PA2160 Probable glycosyl hydrolase in Pseudomonas aeruginosa

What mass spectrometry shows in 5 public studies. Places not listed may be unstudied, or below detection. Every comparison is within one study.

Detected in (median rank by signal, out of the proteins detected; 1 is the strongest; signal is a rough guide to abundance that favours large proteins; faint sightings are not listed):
- cultured cells: #2300 of 3800 (4 studies, 1600 to 2700)

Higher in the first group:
- Pseudomonas aeruginosa clinical isolate LESlike1 grown in cation-adjusted Mueller-Hinton broth; hydrogen peroxide (2 h) vs untreated 2 h control: 6.1-fold (n=4)

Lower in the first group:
- Pseudomonas aeruginosa cultured in LB medium to early stationary phase; oxaborole-resistant mutant 10 vs wild type: 1.6-fold (n=4)
- Pseudomonas aeruginosa cultured in LB medium to early stationary phase; oxaborole-resistant mutant 11 vs wild type: 1.9-fold (n=4)